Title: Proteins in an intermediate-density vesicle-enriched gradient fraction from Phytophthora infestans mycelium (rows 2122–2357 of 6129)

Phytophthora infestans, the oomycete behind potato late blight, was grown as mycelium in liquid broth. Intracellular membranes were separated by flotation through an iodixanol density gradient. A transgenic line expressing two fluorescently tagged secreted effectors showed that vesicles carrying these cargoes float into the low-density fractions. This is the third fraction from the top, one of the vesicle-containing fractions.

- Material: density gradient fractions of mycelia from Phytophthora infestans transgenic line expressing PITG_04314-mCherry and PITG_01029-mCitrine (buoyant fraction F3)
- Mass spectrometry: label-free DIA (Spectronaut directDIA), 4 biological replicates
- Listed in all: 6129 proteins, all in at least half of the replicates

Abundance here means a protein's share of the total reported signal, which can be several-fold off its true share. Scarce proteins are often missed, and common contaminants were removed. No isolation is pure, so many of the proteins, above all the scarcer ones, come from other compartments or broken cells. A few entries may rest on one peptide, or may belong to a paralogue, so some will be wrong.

Rank,Gene,Accession,Description,Share (ppm),Found in
2122,PITG_08394,transcript=PITG_08394-t26_1,conserved hypothetical protein,26,4/4
2123,PITG_07851,transcript=PITG_07851-t26_1,protein kinase,26,4/4
2124,PITG_00216,transcript=PITG_00216-t26_1,conserved hypothetical protein,26,4/4
2125,PITG_12811,transcript=PITG_12811-t26_1,conserved hypothetical protein,26,4/4
2126,PITG_14584,transcript=PITG_14584-t26_1,microtubule -associated protein EB1,26,4/4
2127,PITG_01019,transcript=PITG_01019-t26_1,"U3 small nucleolar RNA-associated protein, putative",26,4/4
2128,PITG_18862,transcript=PITG_18862-t26_1,conserved hypothetical protein,26,4/4
2129,PITG_16464,transcript=PITG_16464-t26_1,Sulfate Permease (SulP) Family,26,4/4
2130,PITG_04506,transcript=PITG_04506-t26_1,protein kinase,26,4/4
2131,PITG_16856,transcript=PITG_16856-t26_1,"hypoxanthine-guanine phosphoribosyltransferase, putative",26,4/4
2132,PITG_09711,transcript=PITG_09711-t26_1,hypothetical protein,26,4/4
2133,PITG_00880,transcript=PITG_00880-t26_1,conserved hypothetical protein,26,4/4
2134,PITG_00117,transcript=PITG_00117-t26_1,splicing factor 3A,26,4/4
2135,PITG_14574,transcript=PITG_14574-t26_1,conserved hypothetical protein,26,4/4
2136,PITG_07506,transcript=PITG_07506-t26_1,Crinkler (CRN) family protein,26,4/4
2137,PITG_01815,transcript=PITG_01815-t26_1,conserved hypothetical protein,26,4/4
2138,PITG_09292,transcript=PITG_09292-t26_1,Dicer-like 1 (DCL1),26,4/4
2139,PITG_07546,transcript=PITG_07546-t26_1,"replication protein A 32 kDa subunit, putative",26,4/4
2140,PITG_02598,transcript=PITG_02598-t26_1,conserved hypothetical protein,26,4/4
2141,PITG_06827,transcript=PITG_06827-t26_1,"DEAD/DEAH box RNA helicase, putative",26,4/4
2142,PITG_03244,transcript=PITG_03244-t26_1,conserved hypothetical protein,26,4/4
2143,PITG_17608,transcript=PITG_17608-t26_1,"spermine synthase, putative",26,4/4
2144,PITG_03589,transcript=PITG_03589-t26_1,conserved hypothetical protein,26,4/4
2145,PITG_13380,transcript=PITG_13380-t26_1,guanine nucleotide-binding protein-like 3,26,4/4
2146,PITG_05151,transcript=PITG_05151-t26_1,Amino Acid/Auxin Permease (AAAP) Family,26,4/4
2147,PITG_01771,transcript=PITG_01771-t26_1,"monothiol glutaredoxin-5, mitochondrial precursor",26,4/4
2148,PITG_09394,transcript=PITG_09394-t26_1,pyruvate kinase,26,4/4
2149,PITG_11524,transcript=PITG_11524-t26_1,"serine protease family S10, putative",26,4/4
2150,PITG_12575,transcript=PITG_12575-t26_1,"autophagocytosis associated protein, putative",26,4/4
2151,PITG_19007,transcript=PITG_19007-t26_1,conserved hypothetical protein,25,4/4
2152,PITG_07241,transcript=PITG_07241-t26_1,Monovalent Cation:Proton Antiporter-1 (CPA1) Family,25,4/4
2153,PITG_10148,transcript=PITG_10148-t26_1,conserved hypothetical protein,25,4/4
2154,PITG_05601,transcript=PITG_05601-t26_1,conserved hypothetical protein,25,4/4
2155,PITG_02923,transcript=PITG_02923-t26_1,conserved hypothetical protein,25,4/4
2156,PITG_02109,transcript=PITG_02109-t26_1,conserved hypothetical protein,25,4/4
2157,PITG_20790,transcript=PITG_20790-t26_1,"DEAD/DEAH box RNA helicase, putative",25,4/4
2158,PITG_12834,transcript=PITG_12834-t26_1,conserved hypothetical protein,25,4/4
2159,PITG_16649,transcript=PITG_16649-t26_1,"chromosome transmission fidelity protein, putative",25,4/4
2160,PITG_09414,transcript=PITG_09414-t26_1,conserved hypothetical protein,25,4/4
2161,PITG_07035,transcript=PITG_07035-t26_1,CDK5 regulatory subunit-associated protein 1,25,4/4
2162,PITG_12156,transcript=PITG_12156-t26_1,Annexin (Annexin) Family,25,4/4
2163,PITG_01673,transcript=PITG_01673-t26_1,conserved hypothetical protein,25,4/4
2164,PITG_13459,transcript=PITG_13459-t26_1,conserved hypothetical protein,25,4/4
2165,PITG_01315,transcript=PITG_01315-t26_1,conserved hypothetical protein,25,4/4
2166,PITG_05815,transcript=PITG_05815-t26_1,ATP-binding Cassette (ABC) Superfamily,25,4/4
2167,PITG_14730,transcript=PITG_14730-t26_1,"nucleolar protein, putative",25,4/4
2168,PITG_02640,transcript=PITG_02640-t26_1,conserved hypothetical protein,25,4/4
2169,PITG_08751,transcript=PITG_08751-t26_1,"protein phosphatase 2C, putative",25,4/4
2170,PITG_09943,transcript=PITG_09943-t26_1,pre-mRNA-splicing factor ATP-dependent RNA helicase PRP43,25,4/4
2171,PITG_06759,transcript=PITG_06759-t26_1,conserved hypothetical protein,25,4/4
2172,PITG_01543,transcript=PITG_01543-t26_1,"NADPH-dependent diflavin oxidoreductase, putative",25,4/4
2173,PITG_01131,transcript=PITG_01131-t26_1,conserved hypothetical protein,25,4/4
2174,PITG_12563,transcript=PITG_12563-t26_1,Mitochondrial Carrier (MC) Family,25,4/4
2175,PITG_10828,transcript=PITG_10828-t26_1,conserved hypothetical protein,25,4/4
2176,PITG_09374,transcript=PITG_09374-t26_1,conserved hypothetical protein,25,4/4
2177,PITG_22946,transcript=PITG_22946-t26_1,"acyl-protein thioesterase, putative",25,4/4
2178,PITG_08132,transcript=PITG_08132-t26_1,conserved hypothetical protein,25,4/4
2179,PITG_02741,transcript=PITG_02741-t26_1,glutaredoxin,25,4/4
2180,PITG_06359,transcript=PITG_06359-t26_1,conserved hypothetical protein,25,4/4
2181,PITG_02827,transcript=PITG_02827-t26_1,ras-like GTP-binding protein,25,4/4
2182,PITG_07192,transcript=PITG_07192-t26_1,conserved hypothetical protein,25,4/4
2183,PITG_14874,transcript=PITG_14874-t26_1,"6 snRNA-associated Sm-like protein, putative",25,4/4
2184,PITG_21022,transcript=PITG_21022-t26_1,P-type ATPase (P-ATPase) Superfamily,25,4/4
2185,PITG_11735,transcript=PITG_11735-t26_1,conserved hypothetical protein,25,4/4
2186,PITG_02244,transcript=PITG_02244-t26_1,conserved hypothetical protein,24,4/4
2187,PITG_01551,transcript=PITG_01551-t26_1,conserved hypothetical protein,24,4/4
2188,PITG_08740,transcript=PITG_08740-t26_1,conserved hypothetical protein,24,4/4
2189,PITG_17074,transcript=PITG_17074-t26_1,"3-demethylubiquinone-9 3-methyltransferase, putative",24,4/4
2190,PITG_02582,transcript=PITG_02582-t26_1,"C2 domain-containing protein, putative",24,4/4
2191,PITG_03966,transcript=PITG_03966-t26_1,NhaC Na:H antiporter (NhaC) family protein,24,4/4
2192,PITG_13551,transcript=PITG_13551-t26_1,"creatine kinase, mitochondrial precursor",24,4/4
2193,PITG_01606,transcript=PITG_01606-t26_1,conserved hypothetical protein,24,4/4
2194,PITG_14485,transcript=PITG_14485-t26_1,conserved hypothetical protein,24,4/4
2195,PITG_23006,transcript=PITG_23006-t26_1,"hybrid signal transduction histidine kinase, putative",24,4/4
2196,PITG_02887,transcript=PITG_02887-t26_1,ribosome biogenesis protein BMS1,24,4/4
2197,PITG_03836,transcript=PITG_03836-t26_1,conserved hypothetical protein,24,4/4
2198,PITG_01588,transcript=PITG_01588-t26_1,conserved hypothetical protein,24,4/4
2199,PITG_10899,transcript=PITG_10899-t26_1,"protein kinase, putative",24,4/4
2200,PITG_10315,transcript=PITG_10315-t26_1,"UDP-sugar pyrophospharylase, putative",24,4/4
2201,PITG_13991,transcript=PITG_13991-t26_1,"nicotinate phosphoribosyltransferase, putative",24,4/4
2202,PITG_00481,transcript=PITG_00481-t26_1,P-type ATPase (P-ATPase) Superfamily,24,4/4
2203,PITG_19875,transcript=PITG_19875-t26_1,phosphoinositide 3-kinase regulatory subunit,24,4/4
2204,PITG_15773,transcript=PITG_15773-t26_1,CorA Metal Ion Transporter (MIT) Family,24,4/4
2205,PITG_03347,transcript=PITG_03347-t26_1,ribonucleoside-diphosphate reductase small chain,24,4/4
2206,PITG_08584,transcript=PITG_08584-t26_1,conserved hypothetical protein,24,4/4
2207,PITG_08926,transcript=PITG_08926-t26_1,"adherance factor, putative",24,4/4
2208,PITG_15923,transcript=PITG_15923-t26_1,conserved hypothetical protein,24,4/4
2209,PITG_06440,transcript=PITG_06440-t26_1,"eukaryotic translation initiation factor 2A, putative",24,4/4
2210,PITG_10318,transcript=PITG_10318-t26_1,"palmitoyltransferase, putative",24,4/4
2211,PITG_10886,transcript=PITG_10886-t26_1,conserved hypothetical protein,24,4/4
2212,PITG_15100,transcript=PITG_15100-t26_1,histidine ammonia-lyase,24,4/4
2213,PITG_09216,transcript=PITG_09216-t26_1,"secreted RxLR effector peptide protein, putative",24,4/4
2214,PITG_03710,transcript=PITG_03710-t26_1,"strumpellin, putative",24,4/4
2215,PITG_01127,transcript=PITG_01127-t26_1,conserved hypothetical protein,24,4/4
2216,PITG_15847,transcript=PITG_15847-t26_1,conserved hypothetical protein,24,4/4
2217,PITG_14807,transcript=PITG_14807-t26_1,tubulin gamma chain,24,4/4
2218,PITG_02450,transcript=PITG_02450-t26_1,ribosomal RNA assembly protein mis3,24,4/4
2219,PITG_01924,transcript=PITG_01924-t26_1,twinfilin-like protein,24,4/4
2220,PITG_17455,transcript=PITG_17455-t26_1,"vacuolar protein sorting-associating protein, putative",24,4/4
2221,PITG_07077,transcript=PITG_07077-t26_1,"lysophospholipid acyltransferase, putative",24,4/4
2222,PITG_08210,transcript=PITG_08210-t26_1,"proteasome subunit beta type-3, putative",24,4/4
2223,PITG_02192,transcript=PITG_02192-t26_1,glutathione peroxidase 2,24,4/4
2224,PITG_11959,transcript=PITG_11959-t26_1,conserved hypothetical protein,24,4/4
2225,PITG_14363,transcript=PITG_14363-t26_1,conserved hypothetical protein,24,4/4
2226,PITG_20043,transcript=PITG_20043-t26_1,conserved hypothetical protein,24,4/4
2227,PITG_04638,transcript=PITG_04638-t26_1,conserved hypothetical protein,24,4/4
2228,PITG_17945,transcript=PITG_17945-t26_1,"chitinase, putative",24,4/4
2229,PITG_14005,transcript=PITG_14005-t26_1,conserved hypothetical protein,24,4/4
2230,PITG_12001,transcript=PITG_12001-t26_1,conserved hypothetical protein,24,4/4
2231,PITG_03410,transcript=PITG_03410-t26_1,"acetolactate synthase small subunit, putative",24,4/4
2232,PITG_00410,transcript=PITG_00410-t26_1,bystin,24,4/4
2233,PITG_11587,transcript=PITG_11587-t26_1,"inositol-3,4-bisphosphate 4-phosphatase, putative",24,4/4
2234,PITG_22865,transcript=PITG_22865-t26_1,propionyl coenzyme A carboxylase (Pi-PCC1),24,4/4
2235,PITG_13776,transcript=PITG_13776-t26_1,conserved hypothetical protein,24,4/4
2236,PITG_08532,transcript=PITG_08532-t26_1,Drug/Metabolite Transporter (DMT) Superfamily,24,4/4
2237,PITG_03343,transcript=PITG_03343-t26_1,conserved hypothetical protein,24,4/4
2238,PITG_05506,transcript=PITG_05506-t26_1,conserved hypothetical protein,24,4/4
2239,PITG_13431,transcript=PITG_13431-t26_1,"WD domain-containing protein, putative",24,4/4
2240,PITG_00390,transcript=PITG_00390-t26_1,conserved hypothetical protein,23,4/4
2241,PITG_02380,transcript=PITG_02380-t26_1,"C2 domain-containing protein, putative",23,4/4
2242,PITG_03451,transcript=PITG_03451-t26_1,conserved hypothetical protein,23,4/4
2243,PITG_14469,transcript=PITG_14469-t26_1,conserved hypothetical protein,23,4/4
2244,PITG_03049,transcript=PITG_03049-t26_1,"cAMP-dependent protein kinase catalytic subunit, putative",23,3/4
2245,PITG_06783,transcript=PITG_06783-t26_1,"quinolinate synthetase A protein, putative",23,4/4
2246,PITG_00501,transcript=PITG_00501-t26_1,conserved hypothetical protein,23,4/4
2247,PITG_17480,transcript=PITG_17480-t26_1,"sodium-coupled neutral amino acid transporter, putative",23,4/4
2248,PITG_03999,transcript=PITG_03999-t26_1,"eukaryotic initiation factor 4E, putative",23,4/4
2249,PITG_12121,transcript=PITG_12121-t26_1,uridine kinase,23,4/4
2250,PITG_10145,transcript=PITG_10145-t26_1,conserved hypothetical protein,23,4/4
2251,PITG_17828,transcript=PITG_17828-t26_1,putative GPI-anchored serine-threonine rich hypothetical protein,23,4/4
2252,PITG_05622,transcript=PITG_05622-t26_1,conserved hypothetical protein,23,4/4
2253,PITG_07104,transcript=PITG_07104-t26_1,"ADP-ribosylation factor GTPase-activating protein, putative",23,4/4
2254,PITG_04677,transcript=PITG_04677-t26_1,protein kinase,23,4/4
2255,PITG_18104,transcript=PITG_18104-t26_1,conserved hypothetical protein,23,4/4
2256,PITG_11126,transcript=PITG_11126-t26_1,conserved hypothetical protein,23,4/4
2257,PITG_17333,transcript=PITG_17333-t26_1,serine/threonine protein kinase,23,4/4
2258,PITG_06596,transcript=PITG_06596-t26_1,conserved hypothetical protein,23,4/4
2259,PITG_05227,transcript=PITG_05227-t26_1,conserved hypothetical protein,23,4/4
2260,PITG_08338,transcript=PITG_08338-t26_1,"nucleolar protein 6, putative",23,4/4
2261,PITG_07411,transcript=PITG_07411-t26_1,conserved hypothetical protein,23,4/4
2262,PITG_13284,transcript=PITG_13284-t26_1,conserved hypothetical protein,23,4/4
2263,PITG_14492,transcript=PITG_14492-t26_1,"NmrA-like family protein, putative",23,4/4
2264,PITG_06903,transcript=PITG_06903-t26_1,conserved hypothetical protein,23,4/4
2265,PITG_09956,transcript=PITG_09956-t26_1,"pre-mRNA-processing factor, putative",23,4/4
2266,PITG_15830,transcript=PITG_15830-t26_1,conserved hypothetical protein,23,4/4
2267,PITG_03445,transcript=PITG_03445-t26_1,Holliday junction ATP-dependent DNA helicase ruvB,23,4/4
2268,PITG_00333,transcript=PITG_00333-t26_1,"dihydroflavonol-4-reductase, putative",23,4/4
2269,PITG_08431,transcript=PITG_08431-t26_1,"diacylglycerol acyltransferase, putative",23,4/4
2270,PITG_14634,transcript=PITG_14634-t26_1,1-(5-phosphoribosyl)-5-,23,4/4
2271,PITG_10017,transcript=PITG_10017-t26_1,conserved hypothetical protein,23,4/4
2272,PITG_13416,transcript=PITG_13416-t26_1,ubiquinone biosynthesis protein COQ4,23,4/4
2273,PITG_02770,transcript=PITG_02770-t26_1,"calcineurin-like phosphoesterase, putative",23,4/4
2274,PITG_02105,transcript=PITG_02105-t26_1,"uracil phosphoribosyltransferase, putative",23,4/4
2275,PITG_11083,transcript=PITG_11083-t26_1,conserved hypothetical protein,23,4/4
2276,PITG_05938,transcript=PITG_05938-t26_1,conserved hypothetical protein,23,4/4
2277,PITG_03850,transcript=PITG_03850-t26_1,conserved hypothetical protein,23,4/4
2278,PITG_22764,transcript=PITG_22764-t26_1,"cysteine synthase, putative",23,4/4
2279,PITG_20755,transcript=PITG_20755-t26_1,conserved hypothetical protein,23,4/4
2280,PITG_00694,transcript=PITG_00694-t26_1,Sulfate Permease (SulP) Family,23,4/4
2281,PITG_02432,transcript=PITG_02432-t26_1,"dolichyl-P-Man:Man(5)GlcNAc(2)-PP-dolichyl mannosyltransferase, putative",23,4/4
2282,PITG_04242,transcript=PITG_04242-t26_1,phosphatase PTC7 family protein,23,4/4
2283,PITG_09566,transcript=PITG_09566-t26_1,"inositol monophosphatase, putative",23,4/4
2284,PITG_16360,transcript=PITG_16360-t26_1,"lysosomal Pro-X carboxypeptidase, putative",23,4/4
2285,PITG_17360,transcript=PITG_17360-t26_1,"12-oxophytodienoate reductase, putative",23,4/4
2286,PITG_09985,transcript=PITG_09985-t26_1,pro-apoptotic serine protease nma111-like protein,23,4/4
2287,PITG_08364,transcript=PITG_08364-t26_1,conserved hypothetical protein,23,4/4
2288,PITG_02707,transcript=PITG_02707-t26_1,"serine protease family S01A, putative",23,4/4
2289,PITG_10089,transcript=PITG_10089-t26_1,"NAD-dependent epimerase/dehydratase, putative",23,4/4
2290,PITG_14583,transcript=PITG_14583-t26_1,conserved hypothetical protein,22,4/4
2291,PITG_09430,transcript=PITG_09430-t26_1,"trafficking protein particle complex subunit 2, putative",22,4/4
2292,PITG_17156,transcript=PITG_17156-t26_1,conserved hypothetical protein,22,4/4
2293,PITG_15929,transcript=PITG_15929-t26_1,paladin-like protein,22,4/4
2294,PITG_16102,transcript=PITG_16102-t26_1,"homocysteine S-methyltransferase, putative",22,4/4
2295,PITG_21077,transcript=PITG_21077-t26_1,DNA-directed RNA polymerase II largest subunit,22,4/4
2296,PITG_13404,transcript=PITG_13404-t26_1,DNA-directed RNA polymerase II 135 kDa polypeptide,22,4/4
2297,PITG_16720,transcript=PITG_16720-t26_1,conserved hypothetical protein,22,4/4
2298,PITG_17703,transcript=PITG_17703-t26_1,conserved hypothetical protein,22,4/4
2299,PITG_07038,transcript=PITG_07038-t26_1,serine/threonine-protein phosphatase ppe1,22,4/4
2300,PITG_01982,transcript=PITG_01982-t26_1,conserved hypothetical protein,22,4/4
2301,PITG_11489,transcript=PITG_11489-t26_1,"fatty-acid-CoA ligase, putative",22,4/4
2302,PITG_18011,transcript=PITG_18011-t26_1,conserved hypothetical protein,22,4/4
2303,PITG_01245,transcript=PITG_01245-t26_1,"chorismate mutase, putative",22,4/4
2304,PITG_07365,transcript=PITG_07365-t26_1,"mannosyl-oligosaccharide alpha-1,2-mannosidase, putative",22,4/4
2305,PITG_03876,transcript=PITG_03876-t26_1,"U3 small nucleolar RNA-interacting protein, putative",22,4/4
2306,PITG_20239,transcript=PITG_20239-t26_1,ATP-binding Cassette (ABC) Superfamily,22,4/4
2307,PITG_04452,transcript=PITG_04452-t26_1,"H - or Na -translocating F-type, V-type and A-type ATPase (F-ATPase) Superfamily",22,4/4
2308,PITG_01769,transcript=PITG_01769-t26_1,chorismate synthase,22,4/4
2309,PITG_15212,transcript=PITG_15212-t26_1,conserved hypothetical protein,22,4/4
2310,PITG_10011,transcript=PITG_10011-t26_1,"polyketide hydroxylase, putative",22,4/4
2311,PITG_20313,transcript=PITG_20313-t26_1,Cation Diffusion Facilitator (CDF) Family,22,4/4
2312,PITG_01370,transcript=PITG_01370-t26_1,ATP-binding Cassette (ABC) Superfamily,22,4/4
2313,PITG_14013,transcript=PITG_14013-t26_1,"cytochrome P450, putative",22,4/4
2314,PITG_12468,transcript=PITG_12468-t26_1,Amino Acid/Auxin Permease (AAAP) Family,22,4/4
2315,PITG_00899,transcript=PITG_00899-t26_1,"prefoldin subunit 3, putative",22,4/4
2316,PITG_14747,transcript=PITG_14747-t26_1,conserved hypothetical protein,22,4/4
2317,PITG_19590,transcript=PITG_19590-t26_1,conserved hypothetical protein,22,4/4
2318,PITG_00264,transcript=PITG_00264-t26_1,"Delta(3,5)-Delta(2,4)-dienoyl-CoA isomerase, putative",22,4/4
2319,PITG_13686,transcript=PITG_13686-t26_1,Sulfate Permease (SulP) Family,22,4/4
2320,PITG_03522,transcript=PITG_03522-t26_1,"GPI-anchor transamidase, putative",22,4/4
2321,PITG_04499,transcript=PITG_04499-t26_1,"histone deacetylase, putative",22,4/4
2322,PITG_13634,transcript=PITG_13634-t26_1,conserved hypothetical protein,22,4/4
2323,PITG_05190,transcript=PITG_05190-t26_1,conserved hypothetical protein,22,4/4
2324,PITG_03744,transcript=PITG_03744-t26_1,conserved hypothetical protein,22,4/4
2325,PITG_12499,transcript=PITG_12499-t26_1,conserved hypothetical protein,22,4/4
2326,PITG_06611,transcript=PITG_06611-t26_1,"vacuolar amino acid transporter, putative",22,4/4
2327,PITG_12298,transcript=PITG_12298-t26_1,conserved hypothetical protein,22,4/4
2328,PITG_00035,transcript=PITG_00035-t26_1,"60S ribosomal export protein NMD3, putative",22,4/4
2329,PITG_12106,transcript=PITG_12106-t26_1,"CDP-alcohol phosphatidyltransferase, putative",22,3/4
2330,PITG_02146,transcript=PITG_02146-t26_1,conserved hypothetical protein,21,4/4
2331,PITG_09930,transcript=PITG_09930-t26_1,"type II inositol-3,4-bisphosphate 4-phosphatase, putative",21,4/4
2332,PITG_01155,transcript=PITG_01155-t26_1,conserved hypothetical protein,21,4/4
2333,PITG_15076,transcript=PITG_15076-t26_1,methylmalonate semialdehyde dehydrogenase,21,4/4
2334,PITG_00979,transcript=PITG_00979-t26_1,conserved hypothetical protein,21,4/4
2335,PITG_12279,transcript=PITG_12279-t26_1,phosphoglycerate mutase family protein,21,4/4
2336,PITG_17490,transcript=PITG_17490-t26_1,Mitochondrial Carrier (MC) Family,21,4/4
2337,PITG_04937,transcript=PITG_04937-t26_1,conserved hypothetical protein,21,4/4
2338,PITG_06788,transcript=PITG_06788-t26_1,exoglucanase 1 precursor,21,4/4
2339,PITG_14806,transcript=PITG_14806-t26_1,"trafficking protein particle complex subunit, putative",21,4/4
2340,PITG_00078,transcript=PITG_00078-t26_1,kinesin-like protein,21,4/4
2341,PITG_11857,transcript=PITG_11857-t26_1,"C2 domain-containing protein, putative",21,4/4
2342,PITG_08964,transcript=PITG_08964-t26_1,Mitochondrial Carrier (MC) Family,21,4/4
2343,PITG_18167,transcript=PITG_18167-t26_1,conserved hypothetical protein,21,4/4
2344,PITG_13392,transcript=PITG_13392-t26_1,conserved hypothetical protein,21,4/4
2345,PITG_09835,transcript=PITG_09835-t26_1,"COP9 signalosome complex subunit, putative",21,4/4
2346,PITG_07047,transcript=PITG_07047-t26_1,"THO complex subunit, putative",21,4/4
2347,PITG_09598,transcript=PITG_09598-t26_1,"U4/U6.U5 tri-snRNP-associated protein, putative",21,4/4
2348,PITG_02210,transcript=PITG_02210-t26_1,"phenylalanine-4-hydroxylase, henna-like protein",21,4/4
2349,PITG_15791,transcript=PITG_15791-t26_1,"glycoside hydrolase, putative",21,4/4
2350,PITG_05856,transcript=PITG_05856-t26_1,conserved hypothetical protein,21,4/4
2351,PITG_19737,transcript=PITG_19737-t26_1,"3-mercaptopyruvate sulfurtransferase, putative",21,4/4
2352,PITG_13546,transcript=PITG_13546-t26_1,"sphingosine kinase, putative",21,4/4
2353,PITG_16688,transcript=PITG_16688-t26_1,conserved hypothetical protein,21,4/4
2354,PITG_00459,transcript=PITG_00459-t26_1,"coatomer subunit zeta-1, putative",21,4/4
2355,PITG_06285,transcript=PITG_06285-t26_1,conserved hypothetical protein,21,4/4
2356,PITG_00552,transcript=PITG_00552-t26_1,memo-like protein,21,4/4
2357,PITG_05369,transcript=PITG_05369-t26_1,"DNA polymerase epsilon subunit, putative",21,4/4